Title: RNA-binding protein, putative (Tb927.9.13990), Trypanosoma brucei

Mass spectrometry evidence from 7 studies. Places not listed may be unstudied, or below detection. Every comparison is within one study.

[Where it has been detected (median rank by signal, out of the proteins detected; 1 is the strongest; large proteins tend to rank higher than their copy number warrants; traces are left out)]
- cultured cells — no. 290 of 3700 (4 studies, 270 to 490)
- bloodstream form — no. 340 of 3900 (1 study)

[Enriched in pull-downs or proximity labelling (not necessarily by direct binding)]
- anti-GFP pull-downs from procyclic-form Trypanosoma brucei brucei cells | eYFP-MVP1 pull-down vs untagged parental control, Triton X-100 low salt | 5.6-fold (n=3)
- mNeonGreen-trap pull-downs from cryomilled procyclic Trypanosoma brucei cells | XRNA-mNeonGreen pull-down vs untagged wild-type cells | 37-fold (n=4)